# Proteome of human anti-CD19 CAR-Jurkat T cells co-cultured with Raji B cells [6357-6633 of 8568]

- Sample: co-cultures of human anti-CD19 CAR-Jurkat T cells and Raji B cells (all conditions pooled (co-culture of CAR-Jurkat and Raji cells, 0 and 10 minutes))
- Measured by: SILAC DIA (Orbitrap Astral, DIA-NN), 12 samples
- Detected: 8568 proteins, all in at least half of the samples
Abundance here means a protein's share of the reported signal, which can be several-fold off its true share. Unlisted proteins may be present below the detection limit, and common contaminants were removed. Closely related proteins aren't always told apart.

- PITPNM1 [O00562]; 13 ppm
- EHD2 [Q9NZN4]; 13 ppm
- KCTD2 [Q14681]; 13 ppm
- ZNF691 [Q5VV52]; 13 ppm
- H2AC4/H2AC25/H2AC6 [P04908]; 13 ppm
- ACP2 [P11117]; 13 ppm
- TOR1B [O14657]; 13 ppm
- KLF13 [Q9Y2Y9]; 13 ppm
- KLF16 [Q9BXK1]; 13 ppm
- CFAP45 [Q9UL16]; 13 ppm
- BRAP [Q7Z569]; 13 ppm
- AGPAT5 [Q9NUQ2]; 13 ppm
- TSEN15 [Q8WW01]; 13 ppm
- HDAC9 [Q9UKV0]; 13 ppm
- NDUFAF6 [Q330K2]; 13 ppm
- POC5 [Q8NA72]; 13 ppm
- GFOD1 [Q9NXC2]; 13 ppm
- KLHL11 [Q9NVR0]; 13 ppm
- PRR3 [P79522]; 13 ppm
- DUSP9 [Q99956]; 13 ppm
- CTIF [O43310]; 13 ppm
- E2F6 [O75461]; 13 ppm
- CUEDC2 [Q9H467]; 13 ppm
- VCPKMT [Q9H867]; 13 ppm
- SLC27A1 [Q6PCB7]; 13 ppm
- NCF2 [P19878]; 13 ppm
- MASTL [Q96GX5]; 13 ppm
- SNX22 [Q96L94]; 13 ppm
- PIAS1 [O75925]; 13 ppm
- PTGFRN [Q9P2B2]; 13 ppm
- CTBS [Q01459]; 13 ppm
- TEX2 [Q8IWB9]; 13 ppm
- ABL1 [P00519]; 13 ppm
- COMMD6 [Q7Z4G1]; 13 ppm
- YIPF6 [Q96EC8]; 13 ppm
- PARP16 [Q8N5Y8]; 13 ppm
- PHF20L1 [A8MW92]; 13 ppm
- SNAPC1 [Q16533]; 13 ppm
- MPV17 [P39210]; 13 ppm
- PLSCR1 [O15162]; 13 ppm
- PEX7 [O00628]; 13 ppm
- MYSM1 [Q5VVJ2]; 13 ppm
- KIF13B [Q9NQT8]; 13 ppm
- STX3 [Q13277]; 13 ppm
- APPBP2 [Q92624]; 13 ppm
- SIVA1 [O15304]; 13 ppm
- PIGN [O95427]; 13 ppm
- RFX3 [P48380]; 13 ppm
- L3MBTL2 [Q969R5]; 13 ppm
- DCAF5 [Q96JK2]; 13 ppm
- COQ4 [Q9Y3A0]; 13 ppm
- PLXND1 [Q9Y4D7]; 13 ppm
- CLDND1 [Q9NY35]; 13 ppm
- CIZ1 [Q9ULV3]; 13 ppm
- ARK2N [Q96B23]; 13 ppm
- KIF21B [O75037]; 13 ppm
- NEMP1 [O14524]; 13 ppm
- PEX1 [O43933]; 13 ppm
- MED31 [Q9Y3C7]; 13 ppm
- SETDB1 [Q15047]; 13 ppm
- ARID3A [Q99856]; 13 ppm
- KLHL7 [Q8IXQ5]; 13 ppm
- FBXL8 [Q96CD0]; 13 ppm
- ARHGAP11A [Q6P4F7]; 13 ppm
- ZHX1 [Q9UKY1]; 13 ppm
- PPT2 [Q9UMR5]; 13 ppm
- EPB41L5 [Q9HCM4]; 13 ppm
- ROS1 [P08922]; 12 ppm
- PPP2R2D [Q66LE6]; 12 ppm
- LRP1 [Q07954]; 12 ppm
- VANGL1 [Q8TAA9]; 12 ppm
- PAX1 [P15863]; 12 ppm
- BCKDK [O14874]; 12 ppm
- HOMER3 [Q9NSC5]; 12 ppm
- DYNC2I1 [Q8WVS4]; 12 ppm
- MTFR1 [Q15390]; 12 ppm
- PLOD3 [O60568]; 12 ppm
- CCNC [P24863]; 12 ppm
- PITPNC1 [Q9UKF7]; 12 ppm
- WDR20 [Q8TBZ3]; 12 ppm
- HSP90AA4P [Q58FG1]; 12 ppm
- LIPT1 [Q9Y234]; 12 ppm
- N4BP2 [Q86UW6]; 12 ppm
- TSPAN7 [P41732]; 12 ppm
- AP1S2 [P56377]; 12 ppm
- FOXN3 [O00409]; 12 ppm
- ENGASE [Q8NFI3]; 12 ppm
- PEDS1 [A5PLL7]; 12 ppm
- CNNM4 [Q6P4Q7]; 12 ppm
- MGAT1 [P26572]; 12 ppm
- EIF4E2 [O60573]; 12 ppm
- SRGAP1 [Q7Z6B7]; 12 ppm
- CMTM3 [Q96MX0]; 12 ppm
- ORAI2 [Q96SN7]; 12 ppm
- NOTCH2 [Q04721]; 12 ppm
- CDCA5 [Q96FF9]; 12 ppm
- CDKN1A [P38936]; 12 ppm
- PPM1E [Q8WY54]; 12 ppm
- LDAF1 [Q96B96]; 12 ppm
- LIN54 [Q6MZP7]; 12 ppm
- SCAPER [Q9BY12]; 12 ppm
- ZNF773 [Q6PK81]; 12 ppm
- ATF7IP [Q6VMQ6]; 12 ppm
- CRYL1 [Q9Y2S2]; 12 ppm
- BRWD1 [Q9NSI6]; 12 ppm
- ZNF184 [Q99676]; 12 ppm
- ENAH [Q8N8S7]; 12 ppm
- POC1B [Q8TC44]; 12 ppm
- CDKN1B [P46527]; 12 ppm
- DYNC2H1 [Q8NCM8]; 12 ppm
- PLEKHG4 [Q58EX7]; 12 ppm
- PLEKHA5 [Q9HAU0]; 12 ppm
- ZNRF2 [Q8NHG8]; 12 ppm
- CAMK1D [Q8IU85]; 12 ppm
- CASP1 [P29466]; 12 ppm
- OMA1 [Q96E52]; 12 ppm
- CHD9 [Q3L8U1]; 12 ppm
- TEDC1 [Q86SX3]; 12 ppm
- CDK17 [Q00537]; 12 ppm
- GBA1 [P04062]; 12 ppm
- PGS1 [Q32NB8]; 12 ppm
- BAD [Q92934]; 12 ppm
- DNLZ [Q5SXM8]; 12 ppm
- TRDMT1 [O14717]; 12 ppm
- MRC2 [Q9UBG0]; 12 ppm
- ABL2 [P42684]; 12 ppm
- NAAA [Q02083]; 12 ppm
- PASK [Q96RG2]; 12 ppm
- RFFL [Q8WZ73]; 12 ppm
- PUS10 [Q3MIT2]; 12 ppm
- SENP1 [Q9P0U3]; 12 ppm
- CREB5 [Q02930]; 12 ppm
- CD28 [P10747]; 12 ppm
- KDM8 [Q8N371]; 12 ppm
- SBF2 [Q86WG5]; 12 ppm
- TSR2 [Q969E8]; 12 ppm
- UBE3D [Q7Z6J8]; 12 ppm
- WDR13 [Q9H1Z4]; 12 ppm
- AKR1C3 [P42330]; 12 ppm
- ZNF711 [Q9Y462]; 12 ppm
- ALG3 [Q92685]; 12 ppm
- SSBP3 [Q9BWW4]; 12 ppm
- CASP8AP2 [Q9UKL3]; 12 ppm
- FBXO3 [Q9UK99]; 12 ppm
- CFAP36 [Q96G28]; 12 ppm
- HSF1 [Q00613]; 12 ppm
- FRRS1 [Q6ZNA5]; 12 ppm
- OSBPL2 [Q9H1P3]; 12 ppm
- ILRUN [Q9H6K1]; 12 ppm
- E2F3 [O00716]; 12 ppm
- CTC1 [Q2NKJ3]; 12 ppm
- KIFAP3 [Q92845]; 12 ppm
- GPR179 [Q6PRD1]; 12 ppm
- ZNF511 [Q8NB15]; 12 ppm
- MAST3 [O60307]; 12 ppm
- ITSN1 [Q15811]; 12 ppm
- PWWP2A [Q96N64]; 12 ppm
- VPS37A [Q8NEZ2]; 12 ppm
- CBX6 [O95503]; 12 ppm
- SMARCD3 [Q6STE5]; 12 ppm
- CDC7 [O00311]; 12 ppm
- AEBP1 [Q8IUX7]; 12 ppm
- CD99L2 [Q8TCZ2]; 12 ppm
- METTL8 [Q9H825]; 12 ppm
- SENP8 [Q96LD8]; 12 ppm
- KCTD3 [Q9Y597]; 12 ppm
- SLC27A2 [O14975]; 12 ppm
- ZMYND11 [Q15326]; 12 ppm
- AKTIP [Q9H8T0]; 12 ppm
- NFIC [P08651]; 12 ppm
- TRMT11 [Q7Z4G4]; 12 ppm
- CCHCR1 [Q8TD31]; 12 ppm
- ZFAND5 [O76080]; 12 ppm
- TMEM179B [Q7Z7N9]; 12 ppm
- RC3H1 [Q5TC82]; 12 ppm
- NDN [Q99608]; 12 ppm
- INO80C [Q6PI98]; 12 ppm
- GTF3A [Q92664]; 12 ppm
- ZNF229 [Q9UJW7]; 12 ppm
- HEXIM2 [Q96MH2]; 12 ppm
- ZWINT [O95229]; 12 ppm
- ZC3H8 [Q8N5P1]; 12 ppm
- SLC39A3 [Q9BRY0]; 12 ppm
- OSBPL7 [Q9BZF2]; 12 ppm
- RIN3 [Q8TB24]; 12 ppm
- KANK2 [Q63ZY3]; 12 ppm
- TRAK1 [Q9UPV9]; 12 ppm
- MT-ND5 [P03915]; 12 ppm
- PKLR [P30613]; 12 ppm
- CYSTM1 [Q9H1C7]; 12 ppm
- Q6ZSR9 (Uncharacterized protein FLJ45252); 12 ppm
- ASS1 [P00966]; 12 ppm
- SYNJ2 [O15056]; 12 ppm
- SOX5 [P35711]; 12 ppm
- SLC7A6OS [Q96CW6]; 12 ppm
- KSR1 [Q8IVT5]; 12 ppm
- CHCHD5 [Q9BSY4]; 12 ppm
- KAT2A [Q92830]; 12 ppm
- HENMT1 [Q5T8I9]; 12 ppm
- FAM76A [Q8TAV0]; 12 ppm
- SLC25A40 [Q8TBP6]; 12 ppm
- TRAPPC10 [P48553]; 12 ppm
- PDSS1 [Q5T2R2]; 12 ppm
- NEURL4 [Q96JN8]; 12 ppm
- ZNF16 [P17020]; 12 ppm
- ARHGEF26 [Q96DR7]; 12 ppm
- MACC1 [Q6ZN28]; 12 ppm
- MCL1 [Q07820]; 12 ppm
- SLC25A16 [P16260]; 12 ppm
- CARD19 [Q96LW7]; 12 ppm
- LILRB1 [Q8NHL6]; 12 ppm
- HHIP [Q96QV1]; 12 ppm
- ASXL2 [Q76L83]; 12 ppm
- UBAC1 [Q9BSL1]; 12 ppm
- PHC3 [Q8NDX5]; 11 ppm
- CDK10 [Q15131]; 11 ppm
- NAT1 [P18440]; 11 ppm
- DENND11 [A4D1U4]; 11 ppm
- SPRYD7 [Q5W111]; 11 ppm
- IL2RG [P31785]; 11 ppm
- GFOD2 [Q3B7J2]; 11 ppm
- PABIR2 [Q7Z309]; 11 ppm
- AOAH [P28039]; 11 ppm
- SCYL3 [Q8IZE3]; 11 ppm
- TRIP10 [Q15642]; 11 ppm
- PPM1D [O15297]; 11 ppm
- REEP4 [Q9H6H4]; 11 ppm
- PLCB1 [Q9NQ66]; 11 ppm
- ZBTB11 [O95625]; 11 ppm
- PPP3CC [P48454]; 11 ppm
- ADCK5 [Q3MIX3]; 11 ppm
- EDEM2 [Q9BV94]; 11 ppm
- CLIC2 [O15247]; 11 ppm
- NDOR1 [Q9UHB4]; 11 ppm
- AGTRAP [Q6RW13]; 11 ppm
- KCTD5 [Q9NXV2]; 11 ppm
- H1-6 [P22492]; 11 ppm
- PPM1L [Q5SGD2]; 11 ppm
- ATG9A [Q7Z3C6]; 11 ppm
- RRAS [P10301]; 11 ppm
- NRP2 [O60462]; 11 ppm
- NHLRC3 [Q5JS37]; 11 ppm
- ALG6 [Q9Y672]; 11 ppm
- TUBE1 [Q9UJT0]; 11 ppm
- WDR25 [Q64LD2]; 11 ppm
- EHHADH [Q08426]; 11 ppm
- R3HCC1L [Q7Z5L2]; 11 ppm
- TSC22D4 [Q9Y3Q8]; 11 ppm
- TCEANC2 [Q96MN5]; 11 ppm
- DOT1L [Q8TEK3]; 11 ppm
- AP5M1 [Q9H0R1]; 11 ppm
- OPTN [Q96CV9]; 11 ppm
- IL17RA [Q96F46]; 11 ppm
- SLC9A1 [P19634]; 11 ppm
- AMZ2 [Q86W34]; 11 ppm
- ARID5B [Q14865]; 11 ppm
- LRRC71 [Q8N4P6]; 11 ppm
- HYCC1 [Q9BYI3]; 11 ppm
- YES1 [P07947]; 11 ppm
- PGPEP1 [Q9NXJ5]; 11 ppm
- HACD2 [Q6Y1H2]; 11 ppm
- GNAO1 [P09471]; 11 ppm
- AIM2 [O14862]; 11 ppm
- SDHAF1 [A6NFY7]; 11 ppm
- CENPT [Q96BT3]; 11 ppm
- USP9Y [O00507]; 11 ppm
- IKZF2 [Q9UKS7]; 11 ppm
- RALGPS2 [Q86X27]; 11 ppm
- CACNA1E [Q15878]; 11 ppm
- TOR2A [Q5JU69]; 11 ppm
- TMEM237 [Q96Q45]; 11 ppm
- DNMT3B [Q9UBC3]; 11 ppm
- APOE [P02649]; 11 ppm
- GABARAP [O95166]; 11 ppm
- KLHL22 [Q53GT1]; 11 ppm
- CTDNEP1 [O95476]; 11 ppm
- ZNF687 [Q8N1G0]; 11 ppm